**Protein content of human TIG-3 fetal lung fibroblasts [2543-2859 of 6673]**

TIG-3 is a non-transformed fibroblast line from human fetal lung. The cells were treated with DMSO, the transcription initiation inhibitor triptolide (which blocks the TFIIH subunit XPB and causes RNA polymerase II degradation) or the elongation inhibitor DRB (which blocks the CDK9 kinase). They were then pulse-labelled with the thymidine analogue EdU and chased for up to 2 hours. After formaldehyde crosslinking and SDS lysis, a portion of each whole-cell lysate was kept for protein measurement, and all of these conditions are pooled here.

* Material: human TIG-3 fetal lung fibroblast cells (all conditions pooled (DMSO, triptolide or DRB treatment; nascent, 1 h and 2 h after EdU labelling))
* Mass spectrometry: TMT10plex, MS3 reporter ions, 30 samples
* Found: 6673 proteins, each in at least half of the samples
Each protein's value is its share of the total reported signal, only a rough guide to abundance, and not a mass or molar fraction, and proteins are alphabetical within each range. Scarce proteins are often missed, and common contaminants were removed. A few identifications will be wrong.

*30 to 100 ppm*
gene_name	protein_id
A8K818	A8K818
AAK1	Q2M2I8
AAR2	Q9Y312
ABHD12	Q8N2K0
ABL1	P00519
ACAA1	P09110
ACTR8	Q9H981
AKT2	A0A0U4CQG9
ALDH2	P05091
ALKBH5	Q6P6C2
ANKRD13A	Q8IZ07
ANXA4	P09525
APOOL	Q6UXV4
APPL1	Q9UKG1
ARFIP1	P53367
ARHGAP10	A1A4S6
ARHGEF12	Q9NZN5
ARHGEF17	Q96PE2
ARL3	P36405
ARL8A	Q96BM9
ATAD1	Q8NBU5
ATP2B1	P20020
ATP2C1	P98194
ATP6V0A1	Q93050
ATP6V0D1	P61421
AXL	P30530
B2RDT9	B2RDT9
B4DLN1	B4DLN1
BABAM2	Q9NXR7
BGN	P21810
BIRC2	Q13490
BLVRA	P53004
BUD13	Q9BRD0
C9orf78	Q9NZ63
CALCOCO2	Q13137
CAMSAP2	Q08AD1
CAPNS1	P04632
CASC3	O15234
CASK	O14936
CAV2	P51636
CCDC12	Q8WUD4
CCDC9	Q9Y3X0
CCNT1	O60563
CDC23	Q9UJX2
CDK17	Q00537
CENPE	Q02224
CHAF1A	Q13111
CHAF1B	Q13112
CHMP2B	Q9UQN3
CIAPIN1	Q6FI81
CMBL	Q96DG6
COG8	Q96MW5
COL11A1	P12107
COL4A2	P08572
COMMD1	Q8N668
COMMD2	Q86X83
COMMD6	Q7Z4G1
COPS7A	Q9UBW8
COX5A	P20674
CSRP2	Q16527
CSTF1	Q05048
CTIF	O43310
CYCS	P99999
CZIB	Q9NWV4
DBR1	Q9UK59
DDX55	Q8NHQ9
DENND2B	P78524
DENND3	A2RUS2
DENND4C	Q5VZ89
DHX33	Q9H6R0
DICER1	Q9UPY3
DLD	P09622
DNAJA3	Q96EY1
DNAJC1	Q96KC8
DPF2	Q92785
DTYMK	P23919
DYNC2H1	Q8NCM8
DYNLL2	Q96FJ2
ECE1	P42892
EFL1	Q7Z2Z2
EMC7	Q9NPA0
ERCC5	P28715
FADS2	O95864
FBXO28	Q9NVF7
FDPS	P14324
FHIP2A	Q5W0V3
FKBP11	Q9NYL4
FMN2	Q9NZ56
FRG1	Q14331
GABARAPL2	P60520
GALNT5	Q7Z7M9
GAR1	Q9NY12
GET3	O43681
GFM1	Q96RP9
GLE1	Q53GS7
GLS	O94925
GLT8D1	Q68CQ7
GORASP2	Q9H8Y8
GPAA1	O43292
GPATCH4	Q5T3I0
GPHN	Q9NQX3
GPX8	Q8TED1
GSR	P00390
GULP1	Q9UBP9
HAUS3	Q68CZ6
HMBS	P08397
HMG20A	Q9NP66
HNRNPH2	P55795
HPRT1	P00492
HSD17B10	Q99714
HTT	P42858
IBTK	Q9P2D0
IDE	P14735
IFT81	Q8WYA0
IKBKG	Q9Y6K9
IMP3	Q9NV31
INTS10	Q9NVR2
INTS11	Q5TA45
INTS13	Q9NVM9
INTS7	Q9NVH2
INTS8	Q75QN2
INTS9	Q9NV88
ITM2C	Q9NQX7
KAT7	O95251
KDM5A	P29375
KHDRBS3	O75525
LSS	P48449
LTBP1	Q14766
LTV1	Q96GA3
LUC7L2	Q9Y383
MAEA	Q7L5Y9
MAGI1	Q96QZ7
MAN1A2	O60476
MAP2K1	Q02750
MAP2K2	P36507
MAP2K4	P45985
MAPK8	P45983
MARCKS	P29966
MAU2	Q9Y6X3
MED16	Q9Y2X0
MED17	Q9NVC6
MED27	Q6P2C8
MFGE8	Q08431
MOCS3	O95396
MPP1	Q00013
MRPL1	Q9BYD6
MRPL16	Q9NX20
MRPL24	Q96A35
MRPL28	Q13084
MRPL37	Q9BZE1
MRPS11	P82912
MRPS15	P82914
MRPS16	Q9Y3D3
MRPS30	Q9NP92
MRPS7	Q9Y2R9
MTCH2	Q9Y6C9
MTMR9	Q96QG7
MTPAP	Q9NVV4
MTPN	P58546
MVB12A	Q96EY5
MYO19	Q96H55
NCEH1	Q6PIU2
NECAP2	Q9NVZ3
NELFA	Q9H3P2
NEPRO	Q6NW34
NFIX	Q14938
NFRKB	Q6P4R8
NIBAN1	Q9BZQ8
NIPSNAP1	Q9BPW8
NKTR	P30414
NNT	Q13423
NOTCH2	Q04721
NSFL1C	F2Z2K0
NUCB1	Q02818
OGDH	Q02218
ORC4	O43929
OSBPL9	Q96SU4
OXA1L	Q15070
PANK4	Q9NVE7
PARD3	Q8TEW0
PAXBP1	Q9Y5B6
PCNP	Q8WW12
PCYT1A	P49585
PDHA1	P08559
PGAM5	Q96HS1
PGM1	P36871
PGM2L1	Q6PCE3
PGM5	Q15124
PHF10	Q8WUB8
PHF14	O94880
PHF2	O75151
PITPNB	P48739
PKN1	Q16512
PLXNA3	P51805
PMPCA	Q10713
PNISR	Q8TF01
POLDIP2	Q9Y2S7
PPHLN1	Q8NEY8
PPIP5K2	O43314
PPP1CC	P36873
PPP1R12C	Q9BZL4
PPP2R5E	Q16537
PRC1	O43663
PRKCI	P41743
PRKD1	Q15139
PSMD9	O00233
PSME2	Q9UL46
PTPN2	P17706
PYCR1	P32322
QSER1	Q2KHR3
RAB11FIP5	Q9BXF6
RALB	P11234
RBBP7	Q16576
RBM15B	Q8NDT2
RBMXL1	Q96E39
RCL1	Q9Y2P8
RELA	Q04206
RELCH	Q9P260
RHOG	P84095
RIN1	Q13671
RNF14	Q9UBS8
RNGTT	O60942
RNPEP	Q9H4A4
RPA2	P15927
RPA3	P35244
RPL26L1	Q9UNX3
RPL37	P61927
RPRD1A	Q96P16
RPTOR	Q8N122
RSBN1L	Q6PCB5
RUFY2	Q8WXA3
SAE1	Q9UBE0
SCAMP2	O15127
SDF4	Q9BRK5
SEL1L	Q9UBV2
SEPTIN5	Q99719
SETD1A	O15047
SFXN3	Q9BWM7
SIPA1	Q96FS4
SIPA1L1	O43166
SLC25A11	Q02978
SLC30A1	Q9Y6M5
SLIRP	Q9GZT3
SLMAP	Q14BN4
SMAP1	Q8IYB5
SMARCD1	Q96GM5
SMG8	Q8ND04
SNX3	O60493
SPAG5	Q96R06
SPTLC2	O15270
SRA1	Q9HD15
SRFBP1	Q8NEF9
SRSF4	Q08170
STEEP1	Q9H5V9
STUB1	Q9UNE7
STXBP3	O00186
SUCLA2	Q9P2R7
SUCLG1	P53597
SURF4	O15260
SURF6	O75683
SUZ12	Q15022
SYAP1	Q96A49
SYDE1	Q6ZW31
SYNE3	Q6ZMZ3
TACC1	O75410
TAF2	Q6P1X5
TANC2	Q9HCD6
TAX1BP1	Q86VP1
TBC1D4	O60343
TCF20	Q9UGU0
TENT4B	Q8NDF8
TERF2IP	Q9NYB0
TFAM	Q00059
THUMPD3	Q9BV44
TLE4	Q04727
TMCO1	Q9UM00
TMEM109	Q9BVC6
TMEM201	Q5SNT2
TMX1	Q9H3N1
TNRC6A	Q8NDV7
TOE1	Q96GM8
TOM1L2	Q6ZVM7
TOPBP1	Q92547
TRIM21	P19474
TRIM27	P14373
TSEN34	Q9BSV6
TTC28	Q96AY4
TXNL1	O43396
TYMS	P04818
UBE2O	Q9C0C9
UBFD1	O14562
UBP1	Q9NZI7
UBQLN4	Q9NRR5
UEVLD	Q8IX04
UPF3B	Q9BZI7
USP13	Q92995
VIPAS39	Q9H9C1
VPS25	Q9BRG1
VPS37B	Q9H9H4
VPS45	Q9NRW7
VPS52	Q8N1B4
VPS53	Q5VIR6
VTA1	Q9NP79
WAC	Q9BTA9
WASHC3	Q9Y3C0
WASL	O00401
WDR33	Q9C0J8
WDR44	Q5JSH3
WNK1	Q9H4A3
XIAP	P98170
XPO6	Q96QU8
YIF1A	O95070
ZCCHC3	Q9NUD5
ZFHX4	Q86UP3
ZMAT2	Q96NC0
ZNF292	O60281
ZRANB2	O95218